Effect of 9 Gy irradiation on colon metabolites in iron-loaded mice (positive-mode LC-MS)

Mice were loaded with 50 mg of iron dextran given intravenously over two weeks, to mimic iron overload after repeated transfusion. They then received 9 Gy of total-body cesium-137 gamma radiation in two fractions, or no radiation, and their colons were analysed four days later.

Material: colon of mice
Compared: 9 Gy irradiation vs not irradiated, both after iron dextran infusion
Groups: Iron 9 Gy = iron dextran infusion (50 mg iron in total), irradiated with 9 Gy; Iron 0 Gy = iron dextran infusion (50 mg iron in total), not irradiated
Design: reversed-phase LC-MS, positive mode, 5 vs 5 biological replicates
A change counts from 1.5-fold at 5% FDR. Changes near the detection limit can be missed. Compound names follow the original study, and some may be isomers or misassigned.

Of 105 compounds compared, 1 was higher and none lower in “Iron 9 Gy” than in “Iron 0 Gy”.

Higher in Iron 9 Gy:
compound	fold	replicates_agreeing	q
CAR 5:0	3.2x	5/5	0.006

One change passed the test: a rise in the five-carbon acylcarnitine CAR 5:0, which is formed from branched-chain amino acid breakdown intermediates such as isovaleryl-CoA.